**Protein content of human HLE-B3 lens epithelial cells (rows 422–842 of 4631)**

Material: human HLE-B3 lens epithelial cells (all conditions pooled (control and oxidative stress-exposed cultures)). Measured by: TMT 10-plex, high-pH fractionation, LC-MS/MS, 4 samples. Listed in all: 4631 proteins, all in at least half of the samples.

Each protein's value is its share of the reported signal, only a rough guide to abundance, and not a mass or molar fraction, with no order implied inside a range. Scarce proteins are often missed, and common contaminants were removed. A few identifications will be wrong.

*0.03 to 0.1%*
- ABCF1
- ACADVL
- ACIN1
- ACOT7
- ACSL3
- ACTL6A
- ACTR2
- ADH5
- ADRM1
- ADSS2
- AHCY
- AHCYL1
- AIMP1
- AK3
- ALDH1A3
- ALDH1B1
- ALDH2
- ALDH7A1
- ALKBH5
- ANXA3
- AP1M1
- AP2A1
- AP3D1
- APEX1
- API5
- APMAP
- ARF1/ARF3
- ARHGEF2
- ARID1A
- ARPC3
- ARPC4
- ASNS
- ATAD2
- ATAD3A
- ATP2B1
- ATP5F1C
- ATP6V1A
- ATXN2L
- BAG2
- BASP1
- BAZ1B
- BLVRA
- BOD1L1
- BRD4
- BUB3
- CAD
- CALU
- CAPN1
- CAPN2
- CAPRIN1
- CAST
- CAV1
- CBX5
- CCDC47
- CD2AP
- CD44
- CD47
- CDC73
- CDV3
- CEP170
- CKAP2
- CLIC4
- CLINT1
- CLIP1
- CLPX
- CNDP2
- CNN3
- CNOT1
- COPS2
- COPS4
- COX4I1
- COX6C
- CPSF7
- CSNK2A1/CSNK2A3
- CSRP1
- CTNNB1
- CTR9
- CTSD
- CTSZ
- CUL4B
- DBNL
- DCTN1
- DDOST
- DDX19A
- DDX39A
- DDX42
- DHX15
- DIDO1
- DIS3
- DNAJB11
- DNAJC8
- DNM1L
- DNM2
- DNMT1
- DPYSL3
- DST
- DTYMK
- DYNC1I2
- DYNC1LI1
- ECHS1
- EDF1
- EEA1
- EEF1D
- EFTUD2
- EHD4
- EIF1AX
- EIF2A
- EIF2B1
- EIF2S2
- EIF3B
- EIF3D
- EIF3J
- EIF3L
- EIF4A3
- EIF4G2
- EPB41L2
- EPHA2
- ERAP1
- ERC1
- ERLIN1
- ERO1A
- ERP44
- ESD
- ETFB
- EXOSC10
- FAM120A
- FEN1
- FERMT2
- FH
- FKBP10
- FKBP5
- FUBP3
- FXR1
- G3BP2
- G6PD
- GALNT2
- GBP1
- GDI1
- GFM1
- GFPT1
- GLS
- GMPS
- GNAI2
- GNS
- GOLGB1
- GSPT1
- GSTO1
- GTF2F2
- GTPBP4
- H1-10
- H1-2
- H2BC21/H2BC3/H2BC17/…
- HADH
- HARS1
- HCFC1
- HDAC2
- HGS
- HK1
- HLA-A
- HLA-C
- HNRNPA0
- HNRNPH1
- HNRNPR
- HNRNPUL1
- HNRNPUL2
- HSPA2
- HSPB1
- IARS2
- IDH2
- IDH3A
- IFI16
- IK
- IKBIP
- ITGAV
- ITPR3
- KHSRP
- KIF4A
- KPNA2
- KRT18
- LAMB1
- LAP3
- LARP1
- LARP7
- LMAN1
- LMAN2
- LMNB2
- LRP1
- LRPAP1
- LTA4H
- LUC7L2
- LUC7L3
- LUZP1
- MACF1
- MAP2K1
- MAPRE1
- MAT2A
- MCM2
- MDH2
- MED1
- METAP1
- MSH2
- MTA1
- MTA2
- MTDH
- MTREX
- MYBBP1A
- MYDGF
- MYO1B
- MYO6
- NAMPT
- NAP1L1
- NARS1
- NASP
- NCAPD2
- NCBP1
- NCEH1
- NCKAP1
- NDC80
- NFKB2
- NOLC1
- NOP56
- NOP58
- NPLOC4
- NSF
- NSUN2
- NUDT21
- NUFIP2
- NUP155
- NUP54
- NUP98
- NUSAP1
- OAT
- OGDH
- OSBPL8
- PACSIN2
- PAK2
- PBK
- PBRM1
- PCBP2
- PCM1
- PCNA
- PDLIM5
- PFAS
- PFKL
- PFN1
- PGD
- PGM1
- PHB1
- PICALM
- PIN1
- PIP4K2C
- PLIN3
- PLOD1
- PNN
- POGLUT3
- POLR2B
- PPA1
- PPA2
- PPFIBP1
- PPID
- PPM1G
- PPP1CA
- PPP1R10
- PPP1R12A
- PPP2CA
- PPP5C
- PRDX6
- PRKACA
- PRKAR1A
- PRMT1
- PRPF19
- PRPF3
- PRPF4
- PSMA3
- PSMA7
- PSMB1
- PSMB4
- PSMB7
- PSMC2
- PSMC3
- PSMC5
- PSMD11
- PSMD13
- PSMD6
- PSMD8
- PTK7
- PTPN1
- PTPN11
- PUF60
- QARS1
- RAB11B/RAB11A
- RAB1A
- RAB2A
- RAB6A
- RAB7A
- RAB8A
- RAI14
- RANBP1
- RAP1B/RAP1BL
- RBM10
- RBM14
- RBM26
- RBM28
- RBMX/RBMXL1
- REEP5
- RHOC
- RNH1
- ROCK2
- RPA1
- RPL10
- RPL11
- RPL12
- RPL14
- RPL15
- RPL18A
- RPL19
- RPL23
- RPL26/RPL26L1
- RPL27
- RPL27A
- RPL29
- RPL30
- RPL32
- RPL34
- RPL35
- RPL36A/RPL36AL
- RPL9
- RPLP0/RPLP0P6
- RPN2
- RPS10
- RPS15A
- RPS16
- RPS18
- RPS20
- RPS25
- RPS27A/UBA52/UBB/…
- RPS4X
- RPS5
- RPS8
- RPS9
- RRAS2
- RRM1
- RTCB
- RUVBL1
- S100A13
- SAE1
- SARS1
- SART3
- SBDS
- SCRN1
- SDHA
- SEC23A
- SEPTIN11
- SEPTIN2
- SF3A3
- SH3GL1
- SHMT2
- SLC25A24
- SLC25A3
- SLC25A5
- SLFN11
- SLK
- SLTM
- SMARCA4
- SNRNP70
- SNRPA
- SNX1
- SNX6
- SPAG9
- SRP68
- SRP72
- SRRM1
- SRSF1
- SRSF4
- SRSF9
- STAT1
- STAU1
- SUB1
- SUGT1
- SYMPK
- TGOLN2
- TJP1
- TK1
- TMA7
- TMED10
- TMX1
- TNFAIP2
- TNKS1BP1
- TOR1AIP1
- TP53
- TRIM25
- TRIP12
- TRIR
- TRMT10C
- TSN
- TXLNA
- TXNDC5
- TXNRD1
- U2AF1/U2AF1L4
- UACA
- UBE2L3
- UMPS
- UQCRC1
- USP5
- USP7
- UTRN
- VAPA
- VARS1
- VASP
- VAT1
- VDAC2
- VPS4B
- WDHD1
- XPO5
- YLPM1
- YWHAG
- YWHAH
- ZC3H15
- ZFR
- ZNF638

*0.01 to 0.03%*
- NAT10